Title: Pdcd1lg2 Programmed cell death 1 ligand 2 in Mus musculus

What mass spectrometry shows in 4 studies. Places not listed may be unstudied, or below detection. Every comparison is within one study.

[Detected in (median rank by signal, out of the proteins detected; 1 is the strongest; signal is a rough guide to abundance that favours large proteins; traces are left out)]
bone marrow-derived dendritic cells — rank 1100 of 3200 (1 study)

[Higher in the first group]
primary CD4+ T cells from mice transduced with a Foxk1 vector vs primary CD4+ T cells from mice transduced with an empty vector; FOXK1 overexpression vs empty vector, both activated with CD3/CD28 for 48 h: 2.5-fold (n=4)
primary CD4+ T cells from mice transduced with an empty vector; CD3/CD28 activation for 48 h vs non-stimulated, empty vector: quantified only in Control 48 h (n=4)
MutuDC dendritic cell line from mouse; CpG vs mock: quantified only in CpG (n=3)
in vitro polarised CD4+ T cells from spleen and lymph nodes of mice; HDAC1 knockout vs wild type, under classical Th2 polarisation: 2.4-fold (n=4)